Polar metabolites and lipids in adrenal glands of sedentary young adult female F344 rats (HILIC positive mode)

Whole adrenal glands were taken from 6-month-old female Fischer 344 rats that served as sedentary controls in a treadmill training study. These rats were placed on a stationary treadmill for short daily sessions. Tissue extracts were profiled by hydrophilic interaction liquid chromatography and positive-ion mass spectrometry, which favours amino acids, choline compounds, acylcarnitines, nucleosides and polar lipids.

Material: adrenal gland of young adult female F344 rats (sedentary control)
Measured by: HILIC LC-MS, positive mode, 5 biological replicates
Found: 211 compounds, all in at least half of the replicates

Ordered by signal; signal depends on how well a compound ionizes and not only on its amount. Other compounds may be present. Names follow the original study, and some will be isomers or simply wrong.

| rank | metabolite | found in |
| --- | --- | --- |
| 1 | Phosphocholine | 5/5 |
| 2 | Leucine | 5/5 |
| 3 | Valine | 5/5 |
| 4 | Isoleucine | 5/5 |
| 5 | PC 36:2 | 5/5 |
| 6 | PE 38:4 | 5/5 |
| 7 | SM 34:1;O2 | 5/5 |
| 8 | Carnitine | 5/5 |
| 9 | CAR 2:0 | 5/5 |
| 10 | Glycerophosphocholine | 5/5 |
| 11 | ADMA | 5/5 |
| 12 | LPC 16:0 | 5/5 |
| 13 | Tyrosine | 5/5 |
| 14 | Asparagine | 5/5 |
| 15 | Tryptophan | 5/5 |
| 16 | SDMA | 5/5 |
| 17 | Betaine | 5/5 |
| 18 | Taurine | 5/5 |
| 19 | beta-Alanine | 5/5 |
| 20 | PE P-38:5 | 5/5 |
| 21 | Nicotinamide | 5/5 |
| 22 | Choline | 5/5 |
| 23 | LPC 18:0 | 5/5 |
| 24 | PC O-36:5 | 5/5 |
| 25 | Biliverdin | 5/5 |
| 26 | Glutathione | 5/5 |
| 27 | SM with a 18:0 acyl chain | 5/5 |
| 28 | Creatine | 5/5 |
| 29 | PE P-36:5 | 5/5 |
| 30 | PE P-38:6 | 5/5 |
| 31 | PE 36:4 | 5/5 |
| 32 | Pantothenic acid | 5/5 |
| 33 | LPE 18:0 | 5/5 |
| 34 | PE 36:2 | 5/5 |
| 35 | GABA | 5/5 |
| 36 | LPC 20:4 | 5/5 |
| 37 | Arginine | 5/5 |
| 38 | CAR 16:0 | 5/5 |
| 39 | PE 34:2 | 5/5 |
| 40 | Adenosine | 5/5 |
| 41 | PC O-38:6 | 5/5 |
| 42 | Lysine | 5/5 |
| 43 | LPC 18:1 | 5/5 |
| 44 | CAR 4:0 | 5/5 |
| 45 | Cer 18:1;O2/16:0 | 5/5 |
| 46 | Cer 18:1;O2/24:1 | 5/5 |
| 47 | CAR 18:1 | 5/5 |
| 48 | Histamine | 5/5 |
| 49 | Inosine | 5/5 |
| 50 | LPC 18:2 | 5/5 |
| 51 | PC 34:3 | 5/5 |
| 52 | Glutamine | 5/5 |
| 53 | PE 40:6 | 5/5 |
| 54 | CAR 3:0 | 5/5 |
| 55 | Cytidine | 5/5 |
| 56 | Sphingosine | 5/5 |
| 57 | CAR 18:2 | 5/5 |
| 58 | SM 38:1;O2 | 5/5 |
| 59 | PE 38:6 | 5/5 |
| 60 | SM 34:2;O2 | 5/5 |
| 61 | PE P-38:7 | 5/5 |
| 62 | Proline | 5/5 |
| 63 | SM 40:1;O2 | 5/5 |
| 64 | PE P-40:7 | 5/5 |
| 65 | SM with a 18:1 acyl chain | 5/5 |
| 66 | PC 30:0 | 5/5 |
| 67 | LPE 18:1 | 5/5 |
| 68 | Xanthine | 5/5 |
| 69 | LPE 16:0 | 5/5 |
| 70 | Guanosine | 5/5 |
| 71 | 1-Methylnicotinamide | 5/5 |
| 72 | LPC 20:1 | 5/5 |
| 73 | CAR 18:0 | 5/5 |
| 74 | CAR 4:0;OH | 5/5 |
| 75 | LPE 20:4 | 5/5 |
| 76 | PE 34:0 | 5/5 |
| 77 | PC P-38:7 | 5/5 |
| 78 | CAR 14:0 | 5/5 |
| 79 | Glutamic acid | 5/5 |
| 80 | LPC 22:6 | 5/5 |
| 81 | Gamma-butyrobetaine | 5/5 |
| 82 | CAR 5:0 | 5/5 |
| 83 | Phytosphingosine | 5/5 |
| 84 | Acetylcholine | 5/5 |
| 85 | 5'-Methylthioadenosine | 5/5 |
| 86 | Alanine | 5/5 |
| 87 | Metanephrine | 5/5 |
| 88 | N6,N6,N6-Trimethyllysine | 5/5 |
| 89 | CAR 20:4 | 5/5 |
| 90 | LPC 18:3 | 5/5 |
| 91 | PC 32:2 | 5/5 |
| 92 | Deoxycytidine | 5/5 |
| 93 | Proline betaine | 5/5 |
| 94 | Carnosine | 5/5 |
| 95 | Progesterone | 5/5 |
| 96 | CAR 6:0 | 5/5 |
| 97 | PE P-34:2 | 5/5 |
| 98 | Serotonin | 5/5 |
| 99 | LPE 20:0 | 5/5 |
| 100 | Aspartic acid | 5/5 |
| 101 | Xanthosine | 5/5 |
| 102 | LPC 16:1 | 5/5 |
| 103 | CAR 18:1;OH | 5/5 |
| 104 | CAR 14:1 | 5/5 |
| 105 | Cortisol | 5/5 |
| 106 | Linoleoyl ethanolamide | 5/5 |
| 107 | PE P-36:3 | 5/5 |
| 108 | N1-Acetylspermidine | 5/5 |
| 109 | S-Adenosylmethionine | 5/5 |
| 110 | Trigonelline | 5/5 |
| 111 | LPE 18:2 | 5/5 |
| 112 | CAR 16:0;OH | 5/5 |
| 113 | LPC 14:0 | 5/5 |
| 114 | Sphinganine | 5/5 |
| 115 | Citrulline | 5/5 |
| 116 | CAR 12:0 | 5/5 |
| 117 | NMMA | 5/5 |
| 118 | LPC P-18:1 | 5/5 |
| 119 | LPC 22:5 | 5/5 |
| 120 | Methionine | 5/5 |
| 121 | PE P-34:3 | 5/5 |
| 122 | Histidine | 5/5 |
| 123 | PC O-34:3 | 5/5 |
| 124 | Hydroxyproline | 5/5 |
| 125 | Creatinine | 5/5 |
| 126 | CAR 8:0 | 5/5 |
| 127 | Salsolinol | 5/5 |
| 128 | Phenylacetylglycine | 5/5 |
| 129 | LPC 22:4 | 5/5 |
| 130 | Uric acid | 5/5 |
| 131 | N-Acetylmethionine | 5/5 |
| 132 | Thiamine | 5/5 |
| 133 | 5-Methylcytosine | 5/5 |
| 134 | CAR 20:0 | 5/5 |
| 135 | 3-Methylhistidine | 5/5 |
| 136 | 5-Methylcytidine | 5/5 |
| 137 | LPE 18:3 | 5/5 |
| 138 | CAR 10:0 | 5/5 |
| 139 | Cortisone | 5/5 |
| 140 | 3-Methoxytyramine | 5/5 |
| 141 | N4-Acetylcytidine | 5/5 |
| 142 | Threonine | 5/5 |
| 143 | Urocanic acid | 5/5 |
| 144 | Ornithine | 5/5 |
| 145 | N-Acetylleucine | 5/5 |
| 146 | CAR DC 3:0;Me | 5/5 |
| 147 | Hypotaurine | 5/5 |
| 148 | Cyclohexylamine | 5/5 |
| 149 | LPC P-16:1 | 5/5 |
| 150 | N-Lauroylglycine | 5/5 |
| 151 | S-Methylcysteine S-oxide | 5/5 |
| 152 | CAR 14:2 | 5/5 |
| 153 | Putrescine | 5/5 |
| 154 | S-Adenosylhomocysteine | 5/5 |
| 155 | 1-Methyladenosine | 5/5 |
| 156 | LPE 22:6 | 5/5 |
| 157 | Glycine | 5/5 |
| 158 | CAR 12:1 | 5/5 |
| 159 | Dimethylglycine | 5/5 |
| 160 | LPC 24:0 | 5/5 |
| 161 | SM with a 14:0 acyl chain | 5/5 |
| 162 | DG 34:1 | 5/5 |
| 163 | N-alpha-Acetylarginine | 5/5 |
| 164 | LPC 20:3 | 5/5 |
| 165 | Allantoin | 5/5 |
| 166 | Homoarginine | 5/5 |
| 167 | N-Acetylornithine | 5/5 |
| 168 | 2-Aminoheptanoic acid | 5/5 |
| 169 | Pipecolic acid | 5/5 |
| 170 | N6-Acetyllysine | 5/5 |
| 171 | 3-Guanidinopropionic acid | 5/5 |
| 172 | Imidazolepropionic acid | 5/5 |
| 173 | N1-Methyl-2-pyridone-5-carboxamide | 5/5 |
| 174 | CAR 3:0;DC | 5/5 |
| 175 | C-Glycosyltryptophan | 5/5 |
| 176 | Anserine | 5/5 |
| 177 | Serine | 5/5 |
| 178 | N-Acetylaspartic acid | 5/5 |
| 179 | CAR 5:1 | 5/5 |
| 180 | N-Acetylhistamine | 5/5 |
| 181 | Arachidoyl ethanolamide | 5/5 |
| 182 | Pantothenol | 5/5 |
| 183 | Pro-Gly | 5/5 |
| 184 | 7-Methylguanine | 5/5 |
| 185 | CAR 26:0 | 5/5 |
| 186 | Ectoine | 5/5 |
| 187 | Guanidoacetic acid | 5/5 |
| 188 | LPE 20:1 | 5/5 |
| 189 | Imidazoleacetic acid | 5/5 |
| 190 | N6-Methyllysine | 5/5 |
| 191 | Pseudouridine | 5/5 |
| 192 | CAR 7:0 | 5/5 |
| 193 | Methionine sulfoxide | 5/5 |
| 194 | 4-Guanidinobutanoic acid | 5/5 |
| 195 | 1-Methylhistamine | 5/5 |
| 196 | Tyramine | 5/5 |
| 197 | N-Methylproline | 5/5 |
| 198 | N6,N6-Dimethyllysine | 5/5 |
| 199 | N-Acetylputrescine | 5/5 |
| 200 | N-Carbamoyl-beta-alanine | 5/5 |
| 201 | LPC 20:5 | 5/5 |
| 202 | Leu-Gly | 5/5 |
| 203 | Methylimidazoleacetic acid | 5/5 |
| 204 | Argininosuccinic acid | 5/5 |
| 205 | Cadaverine | 5/5 |
| 206 | Oleoyl glycine | 5/5 |
| 207 | Methylguanidine | 5/5 |
| 208 | Glutamyl-lysine | 5/5 |
| 209 | cAMP | 4/5 |
| 210 | Ala-Ala | 5/5 |
| 211 | N-Acetylglutamine | 5/5 |

Amino acids and choline metabolites such as phosphocholine and glycerophosphocholine dominate the signal, alongside membrane phospholipids, sphingomyelins and acetylcarnitine. Peak areas depend on how well each compound ionizes, so ranks compare compounds only roughly. Rats make corticosterone rather than cortisol as their main glucocorticoid, so steroid assignments in this tissue should be read with care.